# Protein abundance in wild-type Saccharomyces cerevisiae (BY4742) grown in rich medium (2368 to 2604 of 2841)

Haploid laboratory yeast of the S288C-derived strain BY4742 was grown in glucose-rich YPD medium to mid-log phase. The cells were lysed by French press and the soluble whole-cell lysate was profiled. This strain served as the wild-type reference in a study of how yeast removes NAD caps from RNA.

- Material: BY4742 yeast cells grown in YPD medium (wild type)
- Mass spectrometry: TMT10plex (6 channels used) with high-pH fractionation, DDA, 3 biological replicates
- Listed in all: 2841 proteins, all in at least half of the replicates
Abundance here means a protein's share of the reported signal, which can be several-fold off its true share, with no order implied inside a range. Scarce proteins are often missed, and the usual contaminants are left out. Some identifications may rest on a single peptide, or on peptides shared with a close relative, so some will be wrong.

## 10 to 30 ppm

| gene | description |
| --- | --- |
| AAR2 | A1 cistron-splicing factor AAR2 |
| AFG1 | Protein AFG1 |
| AIM23 | Altered inheritance of mitochondria protein 23, mitochondrial |
| ATF1 | Alcohol O-acetyltransferase 1 |
| ATG18 | Autophagy-related protein 18 |
| ATG20 | Autophagy-related protein 20 |
| ATM1 | Iron-sulfur clusters transporter ATM1, mitochondrial |
| BDH2 | Probable diacetyl reductase [(R)-acetoin forming] 2 |
| BEM3 | GTPase-activating protein BEM3 |
| BNA2 | Indoleamine 2,3-dioxygenase |
| CDC9 | DNA ligase 1 |
| COQ9 | Ubiquinone biosynthesis protein COQ9, mitochondrial |
| CWC24 | Pre-mRNA-splicing factor CWC24 |
| CWH43 | Protein CWH43 |
| DAM1 | DASH complex subunit DAM1 |
| DIA4 | Serine--tRNA ligase, mitochondrial |
| ERG28 | Ergosterol biosynthetic protein 28 |
| EXO84 | Exocyst complex component EXO84 |
| EXP1 | ER export of PMA1 protein 1 |
| FMP46 | Putative redox protein FMP46, mitochondrial |
| FPK1 | Flippase kinase 1 |
| GSC2 | 1,3-beta-glucan synthase component GSC2 |
| GTR1 | GTP-binding protein GTR1 |
| HPA3 | D-amino-acid N-acetyltransferase HPA3 |
| IGO1 | mRNA stability protein IGO1 |
| IRC25 | Proteasome chaperone 3 |
| ISU2 | Iron sulfur cluster assembly protein 2, mitochondrial |
| JEM1 | DnaJ-like chaperone JEM1 |
| KXD1 | Biogenesis of lysosome-related organelles complex 1 subunit KXD1 |
| MAF1 | Repressor of RNA polymerase III transcription MAF1 |
| MDM35 | Mitochondrial distribution and morphology protein 35 |
| MRP49 | Large ribosomal subunit protein mL61 |
| MRPL16 | Large ribosomal subunit protein uL16m |
| MRPL3 | Large ribosomal subunit protein mL44 |
| MRPL31 | Large ribosomal subunit protein mL60 |
| MRPL44 | Large ribosomal subunit protein mL53 |
| MRPL49 | Large ribosomal subunit protein bL21m |
| MRPL7 | Large ribosomal subunit protein uL5m |
| MRPL8 | Large ribosomal subunit protein bL17m |
| MRPS16 | Small ribosomal subunit protein bS16m |
| MRPS8 | Small ribosomal subunit protein uS8m |
| MSC7 | Putative aldehyde dehydrogenase-like protein YHR039C |
| MUM2 | Protein MUM2 |
| MYO4 | Myosin-4 |
| NCS2 | Cytoplasmic tRNA 2-thiolation protein 2 |
| NHP6B | Non-histone chromosomal protein 6B |
| NNR2 | ATP-dependent (S)-NAD(P)H-hydrate dehydratase |
| NST1 | Stress response protein NST1 |
| NUP60 | Nucleoporin NUP60 |
| NUT1 | Mediator of RNA polymerase II transcription subunit 5 |
| ORC1 | Origin recognition complex subunit 1 |
| PGD1 | Mediator of RNA polymerase II transcription subunit 3 |
| POP4 | RNases MRP/P 32.9 kDa subunit |
| PRP9 | Pre-mRNA-splicing factor PRP9 |
| RIB7 | 2,5-diamino-6-ribosylamino-4(3H)-pyrimidinone 5'-phosphate reductase |
| RKM5 | Ribosomal lysine N-methyltransferase 5 |
| RNH201 | Ribonuclease H2 subunit A |
| RNT1 | Ribonuclease 3 |
| RPL15B | Large ribosomal subunit protein eL15B |
| RPL7A | Large ribosomal subunit protein uL30A |
| RPO26 | DNA-directed RNA polymerases I, II, and III subunit RPABC2 |
| RSA3 | Ribosome assembly protein 3 |
| RTT107 | Regulator of Ty1 transposition protein 107 |
| SAD1 | Pre-mRNA-splicing factor SAD1 |
| SDS3 | Transcriptional regulatory protein SDS3 |
| SEA4 | SEH-associated protein 4 |
| SEC22 | Protein transport protein SEC22 |
| SEC39 | Protein transport protein SEC39 |
| SEC62 | Translocation protein SEC62 |
| SET1 | Histone-lysine N-methyltransferase, H3 lysine-4 specific |
| SFC1 | Succinate/fumarate mitochondrial transporter |
| SFT2 | Protein transport protein SFT2 |
| SIM1 | Probable secreted beta-glucosidase SIM1 |
| SMX3 | Small nuclear ribonucleoprotein F |
| SNC1 | Synaptobrevin homolog 1 |
| SNF2 | Transcription regulatory protein SNF2 |
| SPC19 | DASH complex subunit SPC19 |
| SPC3 | Signal peptidase complex subunit 3 |
| SPS19 | Peroxisomal 2,4-dienoyl-CoA reductase SPS19 [(3E)-enoyl-CoA-producing] |
| SPT20 | SAGA complex subunit SPT20 |
| SRP54 | Signal recognition particle subunit SRP54 |
| SYF1 | Pre-mRNA-splicing factor SYF1 |
| TAH18 | NADPH-dependent diflavin oxidoreductase 1 |
| TCM62 | Mitochondrial chaperone TCM62 |
| TEM1 | Protein TEM1 |
| TFB6 | General transcription and DNA repair factor IIH subunit TFB6 |
| TIM10 | Mitochondrial import inner membrane translocase subunit TIM10 |
| TIM11 | ATP synthase subunit e, mitochondrial |
| TIM50 | Mitochondrial import inner membrane translocase subunit TIM50 |
| TMA23 | Protein TMA23 |
| TOD6 | Transcriptional regulatory protein TOD6 |
| URN1 | Pre-mRNA-splicing factor URN1 |
| YDR262W | FAS1 domain-containing protein YDR262W |
| YGR237C | Uncharacterized protein YGR237C |
| YGR283C | Putative methyltransferase YGR283C |
| YIF1 | Protein transport protein YIF1 |
| YIP4 | Protein YIP4 |
| YKE2 | Prefoldin subunit 6 |
| YNL115C | Uncharacterized vacuolar membrane protein YNL115C |
| YRO2 | Protein YRO2 |
| YSP3 | Subtilisin-like protease 3 |

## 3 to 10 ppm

| symbol | protein name |
| --- | --- |
| ADA2 | SAGA complex subunit ADA2 |
| AGC1 | Mitochondrial aspartate-glutamate transporter AGC1 |
| AIR1 | Protein AIR1 |
| ANT1 | Peroxisomal adenine nucleotide transporter 1 |
| ATO2 | Ammonia transport outward protein 2 |
| BUD4 | Bud site selection protein 4 |
| BUD7 | Bud site selection protein 7 |
| CCL1 | Cyclin CCL1 |
| CFT2 | Cleavage factor two protein 2 |
| CHS6 | Chitin biosynthesis protein CHS6 |
| CKS1 | Cyclin-dependent kinases regulatory subunit |
| CLF1 | Pre-mRNA-splicing factor CLF1 |
| COX23 | Cytochrome c oxidase-assembly factor COX23, mitochondrial |
| COX4 | Cytochrome c oxidase subunit 4, mitochondrial |
| CPR2 | Peptidyl-prolyl cis-trans isomerase B |
| CRT10 | Protein CRT10 |
| CSC1 | Calcium permeable stress-gated cation channel 1 |
| CTI6 | Histone deacetylase complex subunit CTI6 |
| CTK2 | CTD kinase subunit beta |
| CWC15 | Pre-mRNA-splicing factor CWC15 |
| CWC21 | Pre-mRNA-splicing factor CWC21 |
| CYR1 | Adenylate cyclase |
| DAL81 | Transcriptional activator protein DAL81 |
| DBF20 | Serine/threonine-protein kinase DBF20 |
| DOT6 | Transcriptional regulatory protein DOT6 |
| DPP1 | Diacylglycerol pyrophosphate phosphatase 1 |
| EAF1 | Chromatin modification-related protein EAF1 |
| EAR1 | Protein EAR1 |
| ECM15 | UPF0045 protein ECM15 |
| ELO3 | Fatty acid elongase 3 |
| ERG25 | C-4 methylsterol oxidase ERG25 |
| ERV2 | FAD-linked sulfhydryl oxidase ERV2 |
| FLC3 | Putative flavin carrier protein 3 |
| FPR1 | FK506-binding protein 1 |
| GAL3 | Protein GAL3 |
| GDS1 | Protein GDS1 |
| GID7 | GID complex subunit 7 |
| GIS1 | Transcriptional activator/repressor GIS1 |
| GLG1 | Glycogenin-1 |
| GLG2 | Glycogenin-2 |
| GRX6 | Monothiol glutaredoxin-6 |
| GSP2 | GTP-binding nuclear protein GSP2/CNR2 |
| GTB1 | Glucosidase 2 subunit beta |
| HER2 | Glutamyl-tRNA(Gln) amidotransferase subunit A, mitochondrial |
| HFM1 | ATP-dependent DNA helicase MER3 |
| HIR2 | Protein HIR2 |
| HOS3 | Histone deacetylase HOS3 |
| HRK1 | Serine/threonine-protein kinase HRK1 |
| HSF1 | Heat shock transcription factor |
| HSH49 | Protein HSH49 |
| IDP3 | Isocitrate dehydrogenase [NADP] |
| IFA38 | Very-long-chain 3-oxoacyl-CoA reductase |
| IML2 | Inclusion body clearance protein IML2 |
| IOC4 | ISWI one complex protein 4 |
| IPT1 | Inositolphosphotransferase 1 |
| IRC6 | Increased recombination centers protein 6 |
| IST3 | U2 snRNP component IST3 |
| JIP4 | Uncharacterized protein JIP4 |
| LAA2 | Clathrin adapter accessory protein LAA2 |
| LAS1 | Protein LAS1 |
| LDO45 | Lipid droplet organization protein LDO45 |
| LEA1 | U2 small nuclear ribonucleoprotein A' |
| LSM5 | LSM complex subunit LSM5 |
| MDJ1 | DnaJ homolog 1, mitochondrial |
| MET8 | Siroheme biosynthesis protein MET8 |
| MRPL33 | Large ribosomal subunit protein uL30m |
| MSB1 | Morphogenesis-related protein MSB1 |
| MSL5 | Branchpoint-bridging protein |
| NBA1 | Protein NBA1 |
| NDE2 | External NADH-ubiquinone oxidoreductase 2, mitochondrial |
| NGG1 | SAGA complex subunit NGG1 |
| NPR3 | Nitrogen permease regulator 3 |
| NUP157 | Nucleoporin NUP157 |
| OXR1 | Oxidation resistance protein 1 |
| PAC2 | Protein PAC2 |
| PCL8 | PHO85 cyclin-8 |
| PEA2 | Protein PEA2 |
| PHO90 | Low-affinity phosphate transporter PHO90 |
| PIN4 | RNA-binding protein PIN4 |
| PKC1 | Protein kinase C-like 1 |
| POC4 | Proteasome chaperone 4 |
| PRP2 | Pre-mRNA-splicing factor ATP-dependent RNA helicase-like protein PRP2 |
| PRP4 | U4/U6 small nuclear ribonucleoprotein PRP4 |
| PRP40 | Pre-mRNA-processing protein PRP40 |
| PRP6 | Pre-mRNA-splicing factor 6 |
| PSF3 | DNA replication complex GINS protein PSF3 |
| PSR1 | Phosphatase PSR1 |
| RAV1 | Regulator of V-ATPase in vacuolar membrane protein 1 |
| RAX2 | Bud site selection protein RAX2 |
| RBD2 | Rhomboid-type serine protease 2 |
| RHO4 | GTP-binding protein RHO4 |
| RIT1 | tRNA A64-2'-O-ribosylphosphate transferase |
| RNH1 | Ribonuclease H |
| RSC2 | Chromatin structure-remodeling complex subunit RSC2 |
| RXT3 | Transcriptional regulatory protein RXT3 |
| SBH2 | Protein transport protein SBH2 |
| SCW11 | Probable family 17 glucosidase SCW11 |
| SDH7 | Succinate dehydrogenase assembly factor 3, mitochondrial |
| SEM1 | 26S proteasome complex subunit SEM1 |
| SKI7 | Superkiller protein 7 |
| SNA3 | Protein SNA3 |
| SNF5 | SWI/SNF chromatin-remodeling complex subunit SNF5 |
| SPC97 | Spindle pole body component SPC97 |
| SPP381 | Pre-mRNA-splicing factor SPP381 |
| SSF2 | Ribosome biogenesis protein SSF2 |
| STF2 | ATPase-stabilizing factor 15 kDa protein |
| STR3 | Cystathionine beta-lyase |
| SUN4 | Probable secreted beta-glucosidase SUN4 |
| SWH1 | Oxysterol-binding protein homolog 1 |
| SWP1 | Dolichyl-diphosphooligosaccharide--protein glycosyltransferase subunit SWP1 |
| TAT1 | Valine/tyrosine/tryptophan amino-acid permease 1 |
| TCD2 | tRNA threonylcarbamoyladenosine dehydratase 2 |
| TFA1 | Transcription initiation factor IIE subunit alpha |
| TFB1 | General transcription and DNA repair factor IIH subunit TFB1 |
| TFC7 | Transcription factor tau 55 kDa subunit |
| THP3 | Protein THP3 |
| TPN1 | Vitamin B6 transporter TPN1 |
| TPO3 | Polyamine transporter 3 |
| TRS130 | Trafficking protein particle complex II-specific subunit 130 |
| UFD4 | Ubiquitin fusion degradation protein 4 |
| UPF3 | Nonsense-mediated mRNA decay protein 3 |
| VBA4 | Vacuolar basic amino acid transporter 4 |
| VID30 | GID complex subunit 1 |
| WHI3 | Protein WHI3 |
| YAK1 | Dual specificity protein kinase YAK1 |
| YCR043C | Uncharacterized protein YCR043C |
| YDL057W | Putative uncharacterized protein YDL057W |
| YER079W | Uncharacterized protein YER079W |
| YKL187C | Uncharacterized protein YKL187C |
| YLF2 | Obg-like ATPase homolog |
| YLR108C | BTB/POZ domain-containing protein YLR108C |
| YLR111W | Uncharacterized protein YLR111W |
| YME2 | Mitochondrial escape protein 2 |
| YML096W | Asparagine synthetase domain-containing protein YML096W |
| YOR1 | Oligomycin resistance ATP-dependent permease YOR1 |
| YPL113C | Putative 2-hydroxyacid dehydrogenase YPL113C |